## Proximity partners of the gamma-secretase subunit APH1A in human KBM7 cells

APH1A is a multi-pass membrane subunit of gamma-secretase, the intramembrane protease that cleaves substrates such as Notch and amyloid precursor protein. It was fused to miniTurbo and expressed in the human myeloid leukaemia line KBM7, and after one hour of biotin labelling in DMSO-treated cells the biotinylated neighbours were captured on streptavidin and compared with a GFP–miniTurbo control.

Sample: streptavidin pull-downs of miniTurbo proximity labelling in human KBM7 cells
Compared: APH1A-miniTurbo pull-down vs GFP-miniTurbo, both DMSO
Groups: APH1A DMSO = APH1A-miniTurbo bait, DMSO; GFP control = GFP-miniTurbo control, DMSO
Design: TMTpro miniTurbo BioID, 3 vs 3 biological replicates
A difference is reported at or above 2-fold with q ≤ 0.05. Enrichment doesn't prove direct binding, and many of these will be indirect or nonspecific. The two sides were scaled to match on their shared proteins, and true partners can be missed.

Of 1583 proteins compared, 104 were enriched.

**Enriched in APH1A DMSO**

| gene | name | fold change |
| --- | --- | --- |
| APH1A | Gamma-secretase subunit APH-1A | 90-fold |
| SIGLEC12 | Sialic acid-binding Ig-like lectin 12 | 11-fold |
| CD4 | T-cell surface glycoprotein CD4 | 10-fold |
| DHRS7 | Dehydrogenase/reductase SDR family member 7 | 9.3-fold |
| EMC7 | Endoplasmic reticulum membrane protein complex subunit 7 | 8.4-fold |
| PARP16 | Protein mono-ADP-ribosyltransferase PARP16 | 8.4-fold |
| ITM2A | Integral membrane protein 2A | 7.8-fold |
| VEZT | Vezatin | 7.4-fold |
| LEMD3 | Inner nuclear membrane protein Man1 | 7-fold |
| LBR | Delta(14)-sterol reductase LBR | 6.4-fold |
| GORASP2 | Golgi reassembly-stacking protein 2 | 6.4-fold |
| PIGU | GPI-anchor transamidase component PIGU | 6.4-fold |
| EMD | Emerin | 6.3-fold |
| STING1 | Stimulator of interferon genes protein | 6.3-fold |
| IL2RG | Cytokine receptor common subunit gamma | 6.2-fold |
| JPH1 | Junctophilin-1 | 6-fold |
| SC5D | Lathosterol oxidase | 5.7-fold |
| SARAF | Store-operated calcium entry-associated regulatory factor | 5.7-fold |
| TMPO | Lamina-associated polypeptide 2, isoforms beta/gamma | 5.7-fold |
| NDC1 | Nucleoporin NDC1 | 5.6-fold |
| RABL3 | Rab-like protein 3 | 5.5-fold |
| VRK2 | Serine/threonine-protein kinase VRK2 | 5.5-fold |
| ANO6 | Anoctamin-6 | 5.4-fold |
| CDKAL1 | Threonylcarbamoyladenosine tRNA methylthiotransferase | 5.4-fold |
| TOR1AIP1 | Torsin-1A-interacting protein 1 | 5.4-fold |
| HLA-E | HLA class I histocompatibility antigen, alpha chain E | 5.3-fold |
| SLC35E1 | Solute carrier family 35 member E1 | 5.1-fold |
| SRPRA | Signal recognition particle receptor subunit alpha | 5-fold |
| TEX264 | Testis-expressed protein 264 | 4.7-fold |
| ITGB2 | Integrin beta-2 | 4.6-fold |
| SLC12A7 | Solute carrier family 12 member 7 | 4.5-fold |
| GPAT4 | Glycerol-3-phosphate acyltransferase 4 | 4.4-fold |
| SLC33A1 | Acetyl-coenzyme A transporter 1 | 4.4-fold |
| CLCC1 | Chloride channel CLIC-like protein 1 | 4.3-fold |
| SEC22B | Vesicle-trafficking protein SEC22b | 4.3-fold |
| AUP1 | Lipid droplet-regulating VLDL assembly factor AUP1 | 4.1-fold |
| STX10 | Syntaxin-10 | 4.1-fold |
| SCD | Stearoyl-CoA desaturase | 4.1-fold |
| PDXDC1 | Pyridoxal-dependent decarboxylase domain-containing protein 1 | 4-fold |
| STBD1 | Starch-binding domain-containing protein 1 | 3.9-fold |
| ATP7A | Copper-transporting ATPase 1 | 3.8-fold |
| STX5 | Syntaxin-5 | 3.8-fold |
| SNAP47 | Synaptosomal-associated protein 47 | 3.8-fold |
| CPD | Carboxypeptidase D | 3.7-fold |
| MOSPD2 | Motile sperm domain-containing protein 2 | 3.7-fold |
| CHP1 | Calcineurin B homologous protein 1 | 3.6-fold |
| GOLGA4 | Golgin subfamily A member 4 | 3.5-fold |
| FNDC3A | Fibronectin type-III domain-containing protein 3A | 3.5-fold |
| TYW1 | S-adenosyl-L-methionine-dependent tRNA 4-demethylwyosine synthase TYW1 | 3.5-fold |
| CYP51A1 | Lanosterol 14-alpha demethylase | 3.4-fold |
| PTPN1 | Tyrosine-protein phosphatase non-receptor type 1 | 3.4-fold |
| SIGLEC6 | Sialic acid-binding Ig-like lectin 6 | 3.4-fold |
| ITGB1 | Integrin beta-1 | 3.3-fold |
| STIM1 | Stromal interaction molecule 1 | 3.3-fold |
| MBOAT7 | Membrane-bound acylglycerophosphatidylinositol O-acyltransferase MBOAT7 | 3.3-fold |
| LNPK | Endoplasmic reticulum junction formation protein lunapark | 3.2-fold |
| LGB |  | 3.2-fold |
| TMEM214 | Transmembrane protein 214 | 3.2-fold |
| VAPB | Vesicle-associated membrane protein-associated protein B/C | 3.1-fold |
| LRRC8D | Volume-regulated anion channel subunit LRRC8D | 3.1-fold |
| YIPF5 | Protein YIPF5 | 3.1-fold |
| USE1 | Vesicle transport protein USE1 | 3.1-fold |
| JAM3 | Junctional adhesion molecule C | 2.9-fold |
| LSG1 | Large subunit GTPase 1 homolog | 2.8-fold |
| GPR89B | Golgi pH regulator B | 2.8-fold |
| VAPA | Vesicle-associated membrane protein-associated protein A | 2.8-fold |
| ITM2C | Integral membrane protein 2C | 2.8-fold |
| ESYT1 | Extended synaptotagmin-1 | 2.7-fold |
| ACBD3 | Golgi resident protein GCP60 | 2.7-fold |
| DHCR7 | 7-dehydrocholesterol reductase | 2.7-fold |
| C1orf43 | Protein C1orf43 | 2.6-fold |
| REEP4 | Receptor expression-enhancing protein 4 | 2.6-fold |
| PSMB2 | Proteasome subunit beta type-2 | 2.6-fold |
| OSBPL8 | Oxysterol-binding protein-related protein 8 | 2.6-fold |
| MTDH | Protein LYRIC | 2.6-fold |
| FADS2 | Acyl-CoA 6-desaturase | 2.5-fold |
| MARCKSL1 | MARCKS-related protein | 2.5-fold |
| STT3B | Dolichyl-diphosphooligosaccharide--protein glycosyltransferase subunit STT3B | 2.5-fold |
| ANKLE2 | Ankyrin repeat and LEM domain-containing protein 2 | 2.5-fold |
| RNF121 | E3 ubiquitin ligase RNF121 | 2.4-fold |
| RAB21 | Ras-related protein Rab-21 | 2.4-fold |
| ATP6AP1 | V-type proton ATPase subunit S1 | 2.4-fold |
| ATP8B4 | Probable phospholipid-transporting ATPase IM | 2.4-fold |
| OCRL | Inositol polyphosphate 5-phosphatase OCRL | 2.3-fold |
| EI24 | Etoposide-induced protein 2.4 homolog | 2.3-fold |
| SLC39A14 | Metal cation symporter ZIP14 | 2.3-fold |
| AZGP1 | Zinc-alpha-2-glycoprotein | 2.3-fold |
| YKT6 | Synaptobrevin homolog YKT6 | 2.3-fold |
| SLC38A1 | Sodium-coupled neutral amino acid symporter 1 | 2.3-fold |
| TMX1 | Thioredoxin-related transmembrane protein 1 | 2.3-fold |
| MFSD10 | Major facilitator superfamily domain-containing protein 10 | 2.3-fold |
| GGCT | Gamma-glutamylcyclotransferase | 2.3-fold |
| IRAG2 | Inositol 1,4,5-triphosphate receptor associated 2 | 2.3-fold |
| TACC1 | Transforming acidic coiled-coil-containing protein 1 | 2.2-fold |
| PSMA5 | Proteasome subunit alpha type-5 | 2.2-fold |
| CDKN2A | Tumor suppressor ARF | 2.2-fold |
| RPL3 | Large ribosomal subunit protein uL3 | 2.1-fold |
| THEM6 | Protein THEM6 | 2.1-fold |
| CLGN | Calmegin | 2.1-fold |
| BCAP31 | B-cell receptor-associated protein 31 | 2.1-fold |
| PGRMC1 | Membrane-associated progesterone receptor component 1 | 2-fold |
| NUP42 | Nucleoporin NUP42 | 2-fold |
| XPO5 | Exportin-5 | 2-fold |
| ARFGAP2 | ADP-ribosylation factor GTPase-activating protein 2 | 2-fold |

Many enriched proteins are residents of the endoplasmic reticulum and nuclear envelope, including LBR, emerin, LEMD3, TMPO, TOR1AIP1, NDC1 and lathosterol oxidase. This matches the assembly and trafficking of gamma-secretase subunits through the early secretory pathway.